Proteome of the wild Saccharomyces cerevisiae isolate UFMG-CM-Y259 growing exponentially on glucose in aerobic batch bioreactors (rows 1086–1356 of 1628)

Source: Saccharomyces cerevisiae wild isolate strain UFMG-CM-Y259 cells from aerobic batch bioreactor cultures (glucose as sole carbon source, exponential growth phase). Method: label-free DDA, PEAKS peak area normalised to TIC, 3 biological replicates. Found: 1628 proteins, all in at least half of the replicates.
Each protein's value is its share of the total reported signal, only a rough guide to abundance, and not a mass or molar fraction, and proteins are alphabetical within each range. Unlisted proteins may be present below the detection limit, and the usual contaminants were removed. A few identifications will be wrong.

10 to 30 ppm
- AMD1 AMP deaminase
- ARC15 Actin-related protein 2/3 complex subunit 5
- BCH1 Protein BCH1
- CDC11 Cell division control protein 11
- CDC28 Cyclin-dependent kinase 1
- CDC53 Cell division control protein 53
- CHO1 CDP-diacylglycerol--serine O-phosphatidyltransferase
- CKI1 Choline kinase
- CYB2 L-lactate dehydrogenase (cytochrome)
- DBP10 ATP-dependent RNA helicase DBP10
- DHH1 ATP-dependent RNA helicase DHH1
- DIS3 Exosome complex exonuclease DIS3
- DLD2 D-2-hydroxyglutarate--pyruvate transhydrogenase DLD2
- DPL1 Sphingosine-1-phosphate lyase
- DRE2 Fe-S cluster assembly protein DRE2
- ERC1 Ethionine resistance-conferring protein 1
- ERG27 3-keto-steroid reductase ERG27
- FMP41 Oxaloacetate tautomerase FMP41, mitochondrial
- FMP52 Protein FMP52, mitochondrial
- FPR2 Peptidyl-prolyl cis-trans isomerase FPR2
- GCD2 Translation initiation factor eIF2B subunit delta
- GOS1 Golgi SNAP receptor complex member 1
- GPH1 Glycogen phosphorylase
- GRX3 Monothiol glutaredoxin-3
- HSP150 Cell wall mannoprotein HSP150
- HSP78 Heat shock protein 78, mitochondrial
- HXT6 High-affinity hexose transporter HXT6
- KTI12 Protein KTI12
- LEM3 Phospholipid-transporting ATPase accessory subunit LEM3
- LSB3 LAS seventeen-binding protein 3
- LSB5 LAS seventeen-binding protein 5
- MAS1 Mitochondrial-processing peptidase subunit beta
- MEP2 Ammonium transporter MEP2
- MET8 Siroheme biosynthesis protein MET8
- MRH1 Protein MRH1
- MRP13 Small ribosomal subunit protein mS27
- MSC1 Meiotic sister chromatid recombination protein 1
- MTR4 ATP-dependent RNA helicase DOB1
- NAM7 ATP-dependent helicase NAM7
- NCE102 Non-classical export protein 2
- NDC1 Nucleoporin NDC1
- NIC96 Nucleoporin NIC96
- NMT1 Glycylpeptide N-tetradecanoyltransferase
- NOP6 Nucleolar protein 6
- NPA3 GPN-loop GTPase 1
- NRD1 Protein NRD1
- OPI1 Transcriptional repressor OPI1
- PAC10 Prefoldin subunit 3
- PAM18 Mitochondrial import inner membrane translocase subunit TIM14
- PBP1 PAB1-binding protein 1
- PBP4 Protein PBP4
- PDX1 Pyruvate dehydrogenase complex protein X component, mitochondrial
- PGA2 Processing of GAS1 and ALP protein 2
- PHO8 Repressible alkaline phosphatase
- PHO86 Inorganic phosphate transporter PHO86
- POP2 Poly(A) ribonuclease POP2
- PRC1 Carboxypeptidase Y
- PRO1 Glutamate 5-kinase
- PRS2 Ribose-phosphate pyrophosphokinase 2
- PSG1 PMA1 stabilization in the Golgi protein 1
- PTH2 Peptidyl-tRNA hydrolase 2
- RDL2 Thiosulfate sulfurtransferase RDL2, mitochondrial
- RET2 Coatomer subunit delta
- RIB4 6,7-dimethyl-8-ribityllumazine synthase
- RIX7 Ribosome biogenesis ATPase RIX7
- RPC82 DNA-directed RNA polymerase III subunit RPC3
- RPN13 26S proteasome regulatory subunit RPN13
- RRP45 Exosome complex component RRP45
- RRP7 Ribosomal RNA-processing protein 7
- RVS167 Reduced viability upon starvation protein 167
- SEY1 Protein SEY1
- SLA1 Actin cytoskeleton-regulatory complex protein SLA1
- SLK19 Kinetochore protein SLK19
- SMI1 Cell wall assembly regulator SMI1
- SRM1 Guanine nucleotide exchange factor SRM1
- SRP40 Suppressor protein SRP40
- SSF1 Ribosome biogenesis protein SSF1
- TFS1 Carboxypeptidase Y inhibitor
- TMA22 Translation machinery-associated protein 22
- UGA1 4-aminobutyrate aminotransferase
- URB1 Nucleolar pre-ribosomal-associated protein 1
- UTP11 U3 small nucleolar RNA-associated protein 11
- UTP25 U3 small nucleolar RNA-associated protein 25
- VIP1 Inositol hexakisphosphate and diphosphoinositol-pentakisphosphate kinase
- VTC2 Vacuolar transporter chaperone complex subunit 2
- VTI1 t-SNARE VTI1
- YAR1 Ankyrin repeat-containing protein YAR1
- YCF1 Metal resistance protein YCF1
- YCK1 Casein kinase I homolog 1
- YIL002W-A Uncharacterized protein YIL002W-A
- YMR178W Uncharacterized protein YMR178W
- YNL208W Uncharacterized protein YNL208W
- YOR131C Uncharacterized hydrolase YOR131C
- YPR127W Putative pyridoxal reductase
- YSA1 ADP-ribose pyrophosphatase

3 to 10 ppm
- ACL4 Assembly chaperone of RPL4
- ADH5 Alcohol dehydrogenase 5
- ADI1 Acireductone dioxygenase
- ARC18 Actin-related protein 2/3 complex subunit 3
- ARP9 Actin-like protein ARP9
- ATP11 Protein ATP11, mitochondrial
- BDF1 Bromodomain-containing factor 1
- BNA6 Nicotinate-nucleotide pyrophosphorylase [carboxylating]
- CAB1 Pantothenate kinase CAB1
- CAB2 Phosphopantothenate--cysteine ligase CAB2
- CAP2 F-actin-capping protein subunit beta
- CDC55 Protein phosphatase PP2A regulatory subunit B
- CKA1 Casein kinase II subunit alpha
- CKB1 Casein kinase II subunit beta
- CKS1 Cyclin-dependent kinases regulatory subunit
- CNS1 Hsp70/Hsp90 co-chaperone CNS1
- COX20 Cytochrome c oxidase assembly protein COX20, mitochondrial
- CSR1 Phosphatidylinositol transfer protein CSR1
- CTR1 Copper transport protein CTR1
- CUB1 Cu(2+) suppressing and bleomycin sensitive protein 1
- CYC3 Holocytochrome-c synthase
- CYC8 General transcriptional corepressor CYC8
- DBP6 ATP-dependent RNA helicase DBP6
- DET1 Broad-range acid phosphatase DET1
- DFM1 DER1-like family member protein 1
- DIC1 Mitochondrial dicarboxylate transporter
- DIP2 U3 small nucleolar RNA-associated protein 12
- DPH1 2-(3-amino-3-carboxypropyl)histidine synthase subunit 1
- DPH2 2-(3-amino-3-carboxypropyl)histidine synthase subunit 2
- DUG3 Probable glutamine amidotransferase DUG3
- DUS1 tRNA-dihydrouridine(16/17) synthase [NAD(P)(+)]
- ECM29 Proteasome component ECM29
- EFR3 Protein EFR3
- EHD3 Small ribosomal subunit protein mS47
- ELP2 Elongator complex protein 2
- EMC2 ER membrane protein complex subunit 2
- ENT5 Epsin-5
- ERG7 Lanosterol synthase ERG7
- ERO1 Endoplasmic oxidoreductin-1
- ERP2 Protein ERP2
- ESS1 Peptidyl-prolyl cis-trans isomerase ESS1
- ETR1 Enoyl-[acyl-carrier-protein] reductase, mitochondrial
- FCY1 Cytosine deaminase
- FOL1 Folic acid synthesis protein FOL1
- FRA1 Putative Xaa-Pro aminopeptidase FRA1
- GAD1 Glutamate decarboxylase
- GAL83 SNF1 protein kinase subunit beta-3
- GCD6 Translation initiation factor eIF2B subunit epsilon
- GIM4 Prefoldin subunit 2
- GIN4 Serine/threonine-protein kinase GIN4
- GIP3 GLC7-interacting protein 3
- GLC3 1,4-alpha-glucan-branching enzyme
- GNA1 Glucosamine 6-phosphate N-acetyltransferase
- GPP2 Glycerol-1-phosphate phosphohydrolase 2
- GRX8 Glutaredoxin-8
- GTT1 Glutathione S-transferase 1
- HBS1 Elongation factor 1 alpha-like protein
- HEM13 Oxygen-dependent coproporphyrinogen-III oxidase
- HEM3 Porphobilinogen deaminase
- HMT1 Protein arginine N-methyltransferase 1
- HOC1 Putative glycosyltransferase HOC1
- HPM1 Histidine protein methyltransferase 1
- HXT5 Probable glucose transporter HXT5
- IMP3 U3 small nucleolar ribonucleoprotein protein IMP3
- INO1 Inositol-3-phosphate synthase
- KTR3 Probable mannosyltransferase KTR3
- LCL2 Long chronological lifespan protein 2
- LOC1 60S ribosomal subunit assembly/export protein LOC1
- LSB1 LAS seventeen-binding protein 1
- LSM1 LSM1-LSM7 complex subunit LSM1
- LSM5 LSM complex subunit LSM5
- MAM33 Mitochondrial acidic protein MAM33
- MAS2 Mitochondrial-processing peptidase subunit alpha
- MBA1 Inner membrane mitoribosome receptor MBA1, mitochondrial
- MCM3 DNA replication licensing factor MCM3
- MDN1 Midasin
- MDY2 Ubiquitin-like protein MDY2
- MHR1 Large ribosomal subunit protein mL67
- MLH3 DNA mismatch repair protein MLH3
- MNN5 Alpha-1,2-mannosyltransferase MNN5
- MRP1 Small ribosomal subunit protein mS43
- MRP4 Small ribosomal subunit protein uS2m
- MRPL1 Large ribosomal subunit protein uL1m
- MRPL10 Large ribosomal subunit protein uL15m
- MRPL33 Large ribosomal subunit protein uL30m
- MRPL38 Large ribosomal subunit protein uL14m
- MRPL4 Large ribosomal subunit protein uL29m
- MSC6 Meiotic sister-chromatid recombination protein 6, mitochondrial
- MXR1 Peptide methionine sulfoxide reductase
- MYO5 Myosin-5
- NNT1 Protein N-terminal and lysine N-methyltransferase EFM7
- NOC2 Nucleolar complex protein 2
- NTH1 Cytosolic neutral trehalase
- NUC1 Mitochondrial nuclease
- NUP1 Nucleoporin NUP1
- NUP120 Nucleoporin NUP120
- NUP159 Nucleoporin NUP159
- NUP192 Nucleoporin NUP192
- OSH7 Oxysterol-binding protein homolog 7
- PCS60 Oxalate--CoA ligase
- PCT1 Choline-phosphate cytidylyltransferase
- PMU1 Probable phosphoglycerate mutase PMU1
- PNP1 Purine nucleoside phosphorylase
- POS5 NADH kinase POS5, mitochondrial
- PPH21 Serine/threonine-protein phosphatase PP2A-1 catalytic subunit
- PSE1 Importin subunit beta-3
- PTA1 Pre-tRNA-processing protein PTA1
- PTC7 Protein phosphatase 2C homolog 7, mitochondrial
- PUF4 Pumilio homology domain family member 4
- PUP1 Proteasome subunit beta type-2
- PUS7 Multisubstrate pseudouridine synthase 7
- PWP2 Periodic tryptophan protein 2
- RAP1 DNA-binding protein RAP1
- RBK1 Ribokinase
- RCK2 Serine/threonine-protein kinase RCK2
- RCL1 rRNA processing protein RCL1
- REH1 Cytoplasmic 60S subunit biogenesis factor REH1
- REP2 Partitioning protein REP2
- RET1 DNA-directed RNA polymerase III subunit RPC2
- RFA3 Replication factor A protein 3
- RFC1 Replication factor C subunit 1
- RFC4 Replication factor C subunit 4
- RIA1 Ribosome assembly protein 1
- RPB11 DNA-directed RNA polymerase II subunit RPB11
- RPL9B Large ribosomal subunit protein uL6B
- RPO31 DNA-directed RNA polymerase III subunit RPC1
- RQC2 Ribosome quality control complex subunit 2
- RRP40 Exosome complex component RRP40
- RRP42 Exosome complex component RRP42
- RRP8 25S rRNA (adenine(645)-N(1))-methyltransferase
- RRP9 Ribosomal RNA-processing protein 9
- RSA4 Ribosome assembly protein 4
- RSM7 Small ribosomal subunit protein uS7m
- SAM4 Homocysteine S-methyltransferase 2
- SCW4 Probable family 17 glucosidase SCW4
- SDS23 Protein SDS23
- SEC16 COPII coat assembly protein SEC16
- SFH5 Phosphatidylinositol transfer protein SFH5
- SHP1 UBX domain-containing protein 1
- SHS1 Seventh homolog of septin 1
- SNF7 Vacuolar-sorting protein SNF7
- SOL2 6-phosphogluconolactonase-like protein 2
- SPB1 27S pre-rRNA (guanosine(2922)-2'-O)-methyltransferase
- SPT15 TATA-box-binding protein
- SRP54 Signal recognition particle subunit SRP54
- SSP120 Protein SSP120
- STR3 Cystathionine beta-lyase
- SUR2 Sphingolipid C4-hydroxylase SUR2
- TAF14 Transcription initiation factor TFIID subunit 14
- TED1 Protein TED1
- TIM13 Mitochondrial import inner membrane translocase subunit TIM13
- TRM3 tRNA (guanosine(18)-2'-O)-methyltransferase
- TRM5 tRNA (guanine(37)-N(1))-methyltransferase
- TSL1 Trehalose synthase complex regulatory subunit TSL1
- TSR4 20S rRNA accumulation protein 4
- TUB3 Tubulin alpha-3 chain
- UME1 Transcriptional regulatory protein UME1
- UTP14 U3 small nucleolar RNA-associated protein 14
- UTP21 U3 small nucleolar RNA-associated protein 21
- UTP23 rRNA-processing protein UTP23
- UTP5 U3 small nucleolar RNA-associated protein 5
- UTP8 U3 small nucleolar RNA-associated protein 8
- VPS4 Vacuolar protein sorting-associated protein 4
- VSB1 Vacuolar basic amino acid transporter VSB1
- WHI2 Growth regulation protein
- WWM1 WW domain-containing protein WWM1
- YBT1 ATP-dependent bile acid permease
- YCR051W Ankyrin repeat-containing protein YCR051W
- YCR087C-A UPF0743 protein YCR087C-A
- YHR112C Uncharacterized trans-sulfuration enzyme YHR112C
- YMC2 Carrier protein YMC2, mitochondrial
- YME2 Mitochondrial escape protein 2
- YMR295C Uncharacterized protein YMR295C
- YNL108C Uncharacterized protein YNL108C
- YOR283W Broad-specificity phosphatase YOR283W
- YPT6 GTP-binding protein YPT6